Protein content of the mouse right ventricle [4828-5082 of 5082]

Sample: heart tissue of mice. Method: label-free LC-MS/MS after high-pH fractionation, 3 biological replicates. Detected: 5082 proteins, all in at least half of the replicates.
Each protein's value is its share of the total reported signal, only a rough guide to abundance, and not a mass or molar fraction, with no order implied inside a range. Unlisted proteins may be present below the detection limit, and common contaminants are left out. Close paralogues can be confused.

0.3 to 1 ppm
gene,protein
Abca6,ATP-binding cassette sub-family A member 6
Abcb6,ATP-binding cassette sub-family B member 6
Abcd4,Lysosomal cobalamin transporter ABCD4
Acbd6,Acyl-CoA-binding domain-containing protein 6
Adam15,Disintegrin and metalloproteinase domain-containing protein 15
Adgrg1,Adhesion G-protein coupled receptor G1
Agpat1,"1-acylglycerol-3-phosphate O-acyltransferase 1 (lysophosphatidic acid acyltransferase, alpha)"
Aldh18a1,Delta-1-pyrroline-5-carboxylate synthase
Antkmt,Adenine nucleotide translocase lysine N-methyltransferase
Aqr,RNA helicase aquarius
Arhgef5,Rho guanine nucleotide exchange factor 5
Armcx3,Armadillo repeat-containing X-linked protein 3
Ash2l,Set1/Ash2 histone methyltransferase complex subunit ASH2
Atf7ip,Activating transcription factor 7-interacting protein 1
Atg12,Ubiquitin-like protein ATG12
Atg4b,"autophagy related 4B, cysteine peptidase"
Atp2a1,Sarcoplasmic/endoplasmic reticulum calcium ATPase 1
Atp6ap1,V-type proton ATPase subunit S1
BC017158,cDNA sequence BC017158
Brd3,Bromodomain-containing protein 3
Btd,biotinidase
C2cd5,C2 domain-containing protein 5
Ca8,Carbonic anhydrase-related protein
Casc3,Protein CASC3
Casp9,Caspase-9
Ccdc28a,coiled-coil domain containing 28A
Ccnt1,Cyclin-T1
Cdc123,Translation initiation factor eIF2 assembly protein
Cdh11,Cadherin-11
Cdkn1c,Cyclin-dependent kinase inhibitor 1C
Cfhr1,complement factor H-related 1
Chmp4c,Charged multivesicular body protein 4c
Clcn7,H(+)/Cl(-) exchange transporter 7
Clec14a,C-type lectin domain family 14 member A
Clec1b,C-type lectin domain family 1 member B
Clip4,CAP-Gly domain-containing linker protein 4
Clns1a,"chloride channel, nucleotide-sensitive, 1A"
Cntfr,Ciliary neurotrophic factor receptor subunit alpha
Cobl,Protein cordon-bleu
Cplx2,Complexin-2
Crebbp,CREB binding protein
Cstf3,Cleavage stimulation factor subunit 3
Ctdp1,RNA polymerase II subunit A C-terminal domain phosphatase
Cwf19l1,CWF19-like protein 1
Cxcl12,chemokine (C-X-C motif) ligand 12
Cyp2d22,"cytochrome P450, family 2, subfamily d, polypeptide 22"
Daglb,Diacylglycerol lipase-beta
Dbr1,Lariat debranching enzyme
Ddhd2,Triacylglycerol hydrolase DDHD2
Ddx18,ATP-dependent RNA helicase DDX18
Ddx20,Probable ATP-dependent RNA helicase DDX20
Dhx32,Putative pre-mRNA-splicing factor ATP-dependent RNA helicase DHX32
Dkc1,H/ACA ribonucleoprotein complex subunit DKC1
Dlc1,deleted in liver cancer 1
Dnaaf5,Dynein axonemal assembly factor 5
Dnajc21,DnaJ homolog subfamily C member 21
Dok2,Docking protein 2
Dph1,2-(3-amino-3-carboxypropyl)histidine synthase subunit 1
Dph7,Diphthine methyltransferase
Dym,Dymeclin
Ebf1,Transcription factor COE1
Edc3,Enhancer of mRNA-decapping protein 3
Efnb3,Ephrin-B3
Eif4enif1,Eukaryotic translation initiation factor 4E transporter
Eml3,Echinoderm microtubule-associated protein-like 3
Enpp1,ectonucleotide pyrophosphatase/phosphodiesterase 1
ENSMUSG00000047613,UPF0688 protein C1orf174 homolog
ENSMUSG00000048581,Protein C3orf33 homolog
ENSMUSG00000071653,Uncharacterized protein C11orf98 homolog
Epb41l1,erythrocyte protein band 4.1-like 1
Evl,Ena/VASP-like protein
Exosc1,Exosome complex component CSL4
Exosc5,Exosome complex component RRP46
Extl3,exostoses (multiple)-like 3
F830016B08Rik,RIKEN cDNA F830016B08 gene
Fam76b,Protein FAM76B
Fam89b,Leucine repeat adapter protein 25
Farp1,"FERM, ARHGEF and pleckstrin domain-containing protein 1"
Fas,Tumor necrosis factor receptor superfamily member 6
Fez2,Fasciculation and elongation protein zeta-2
Fgd5,"FYVE, RhoGEF and PH domain containing 5"
Frmd4a,FERM domain-containing protein 4A
Frmd5,FERM domain-containing protein 5
G6b,immunoreceptor tyrosine-based inhibitory motif (ITIM) containing platelet receptor
Gabpb1,GA-binding protein subunit beta-1
Galns,N-acetylgalactosamine-6-sulfatase
Gamt,Guanidinoacetate N-methyltransferase
Gas7,growth arrest specific 7
Ggh,Gamma-glutamyl hydrolase
Gigyf1,GRB10-interacting GYF protein 1
Gm16286,predicted gene 16286
Gm20441,predicted gene 20441
Gpat4,Glycerol-3-phosphate acyltransferase 4
Grwd1,Glutamate-rich WD repeat-containing protein 1
Gtf3c4,General transcription factor 3C polypeptide 4
Gtpbp4,GTP binding protein 4
Hfe,Hereditary hemochromatosis protein homolog
Hikeshi,Protein Hikeshi
Ik,IK cytokine
Ireb2,Iron-responsive element-binding protein 2
Islr,Immunoglobulin superfamily containing leucine-rich repeat protein
Itga2,Integrin alpha-2
Kcnj3,G protein-activated inward rectifier potassium channel 1
Kctd10,potassium channel tetramerisation domain containing 10
Keap1,Kelch-like ECH-associated protein 1
Kif3a,Kinesin-like protein KIF3A
Kptn,kaptin
Lman2l,VIP36-like protein
Lmf1,Lipase maturation factor 1
Lrch1,Leucine-rich repeat and calponin homology domain-containing protein 1
Ly6g6f,"lymphocyte antigen 6 complex, locus G6F"
Maf1,Repressor of RNA polymerase III transcription MAF1 homolog
Map6,Microtubule-associated protein 6
Mast4,Microtubule-associated serine/threonine-protein kinase 4
Mef2a,Myocyte-specific enhancer factor 2A
Mgmt,Methylated-DNA--protein-cysteine methyltransferase
Mib1,E3 ubiquitin-protein ligase MIB1
Mtg2,mitochondrial ribosome associated GTPase 2
Mtmr1,myotubularin related protein 1
Mtmr3,"Phosphatidylinositol-3,5-bisphosphate 3-phosphatase MTMR3"
Mycbp2,E3 ubiquitin-protein ligase MYCBP2
Myl6b,Myosin light chain 6B
Naaa,N-acylethanolamine-hydrolyzing acid amidase
Nat9,Alpha/beta-tubulin-N-acetyltransferase 9
Ncbp1,Nuclear cap-binding protein subunit 1
Ncbp2,Nuclear cap-binding protein subunit 2
Ncbp3,Nuclear cap-binding protein subunit 3
Nckipsd,NCK-interacting protein with SH3 domain
Ndnf,Protein NDNF
Nelfcd,"negative elongation factor complex member C/D, Th1l"
Noa1,Nitric oxide-associated protein 1
Npr2,Atrial natriuretic peptide receptor 2
Nrf1,nuclear respiratory factor 1
Nt5dc2,5-nucleotidase domain containing 2
Ntan1,Protein N-terminal asparagine amidohydrolase
Ntmt1,N-terminal Xaa-Pro-Lys N-methyltransferase 1
Nudcd1,NudC domain containing 1
Nudt17,m7GpppN-mRNA hydrolase NUDT17
Nup107,Nuclear pore complex protein Nup107
Nup210,Nuclear pore membrane glycoprotein 210
Orc4,Origin recognition complex subunit 4
Pank1,Pantothenate kinase 1
Parg,poly (ADP-ribose) glycohydrolase
Patl1,Protein PAT1 homolog 1
Pawr,PRKC apoptosis WT1 regulator protein
Pcmtd2,Protein-L-isoaspartate O-methyltransferase domain-containing protein 2
Pde4dip,Myomegalin
Pdk3,"[Pyruvate dehydrogenase (acetyl-transferring)] kinase isozyme 3, mitochondrial"
Pelp1,"Proline-, glutamic acid- and leucine-rich protein 1"
Phaf1,Phagosome assembly factor 1
Phyhip,Phytanoyl-CoA hydroxylase-interacting protein
Pick1,protein interacting with C kinase 1
Pik3ca,"Phosphatidylinositol 4,5-bisphosphate 3-kinase catalytic subunit alpha isoform"
Pip4p1,"Type 1 phosphatidylinositol 4,5-bisphosphate 4-phosphatase"
Pld3,5'-3' exonuclease PLD3
Plpp3,Phospholipid phosphatase 3
Pnp2,purine-nucleoside phosphorylase 2
Polr2c,DNA-directed RNA polymerase II subunit RPB3
Polr2l,"DNA-directed RNA polymerases I, II, and III subunit RPABC5"
Ppp1r9b,Neurabin-2
Prelid2,PRELI domain containing 2
Prkag2,5'-AMP-activated protein kinase subunit gamma-2
Prrc2b,Protein PRRC2B
Psmg3,Proteasome assembly chaperone 3
Pten,"Phosphatidylinositol 3,4,5-trisphosphate 3-phosphatase and dual-specificity protein phosphatase PTEN"
R3hdm2,R3H domain containing 2
Rab33b/Rab33a,Ras-related protein Rab-33B
Rai14,Ankycorbin
Rassf2,Ras association domain-containing protein 2
Rcbtb2,RCC1 and BTB domain-containing protein 2
Rcor3,REST corepressor 3
Reck,Reversion-inducing cysteine-rich protein with Kazal motifs
Rfesd,Rieske domain-containing protein
Rgl2,Ral guanine nucleotide dissociation stimulator-like 2
Rit1,GTP-binding protein Rit1
Rnf113a2,ring finger protein 113A2
Rnf166,E3 ubiquitin-protein ligase RNF166
Rpusd3,Mitochondrial mRNA pseudouridine synthase Rpusd3
Rsc1a1,"regulatory solute carrier protein, family 1, member 1"
Rsrc2,arginine/serine-rich coiled-coil 2
Sat2,Thialysine N-epsilon-acetyltransferase
Sbf2,Myotubularin-related protein 13
Scarf1,Scavenger receptor class F member 1
Selenos,Selenoprotein S
Sf3b4,Splicing factor 3B subunit 4
Sfxn4,Sideroflexin-4
Shtn1,Shootin-1
Siah1a,E3 ubiquitin-protein ligase SIAH1A
Slc14a1,Urea transporter 1
Slc25a19,Mitochondrial thiamine pyrophosphate carrier
Slc25a35,Solute carrier family 25 member 35
Slc2a1,"Solute carrier family 2, facilitated glucose transporter member 1"
Smarca2,"SWI/SNF related, matrix associated, actin dependent regulator of chromatin, subfamily a, member 2"
Smarcal1,SWI/SNF-related matrix-associated actin-dependent regulator of chromatin subfamily A-like protein 1
Smg8,Nonsense-mediated mRNA decay factor SMG8
Smndc1,Survival of motor neuron-related-splicing factor 30
Sorcs2,VPS10 domain-containing receptor SorCS2
Sppl2a,Signal peptide peptidase-like 2A
Tbx20,T-box transcription factor TBX20
Tcaf2,TRPM8 channel-associated factor 2
Tek,endothelial-specific receptor tyrosine kinase
Thg1l,Probable tRNA(His) guanylyltransferase
Thoc5,THO complex 5
Thoc7,THO complex subunit 7 homolog
Thrsp,Thyroid hormone-inducible hepatic protein
Tia1,Cytotoxic granule associated RNA binding protein TIA1
Tie1,Tyrosine-protein kinase receptor Tie-1
Tjap1,Tight junction-associated protein 1
Tmed8,Protein TMED8
Tmem35a,Novel acetylcholine receptor chaperone
Tmem63b,Mechanosensitive cation channel TMEM63B
Tmem9b,Transmembrane protein 9B
Tmsb15l,thymosin beta 15b like
Tnip1,TNFAIP3 interacting protein 1
Tor3a,Torsin-3A
Tox4,TOX high mobility group box family member 4
Tp53bp1,TP53-binding protein 1
Tpcn1,Two pore calcium channel protein 1
Trappc2,Trafficking protein particle complex subunit 2
Trim33,tripartite motif-containing 33
Tsen34,tRNA-splicing endonuclease subunit Sen34
Tssc4,U5 small nuclear ribonucleoprotein TSSC4
Ttc33,Tetratricopeptide repeat protein 33
Ttl,Tubulin--tyrosine ligase
Tubg1/Tubg2,Tubulin gamma-1 chain
Tubgcp2,Gamma-tubulin complex component 2
Ubxn2b,UBX domain-containing protein 2B
Ulk1,unc-51 like kinase 1
Ulk3,Serine/threonine-protein kinase ULK3
Unc119b,Protein unc-119 homolog B
Usp30,Ubiquitin carboxyl-terminal hydrolase 30
Vps9d1,VPS9 domain-containing protein 1
Wdr91,WD repeat-containing protein 91
Wfdc1,WAP four-disulfide core domain protein 1
Xrcc4,X-ray repair complementing defective repair in Chinese hamster cells 4
Ypel5,Protein yippee-like 5
Ythdc2,3'-5' RNA helicase YTHDC2
Zfand2b,AN1-type zinc finger protein 2B
Zfp362,zinc finger protein 362
Zmat2,Zinc finger matrin-type protein 2
Znf768,Zinc finger protein 768
Znf771,Zinc finger protein 771
Zng1,Zinc-regulated GTPase metalloprotein activator 1
Znrf2,E3 ubiquitin-protein ligase ZNRF2

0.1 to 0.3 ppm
gene name,protein
Bap18,RIKEN cDNA 0610010K14 gene
Bbln,Bublin coiled-coil protein
Cdk13,Cyclin-dependent kinase 13
Cenpv,Centromere protein V
Glmn,Glomulin
Gnl3,Guanine nucleotide-binding protein-like 3
Isg20l2,interferon stimulated exonuclease gene 20-like 2
Mvd,Diphosphomevalonate decarboxylase
Tulp3,Tubby-related protein 3
Wtap,Wilms tumour 1-associating protein
Zfx,Zinc finger X-chromosomal protein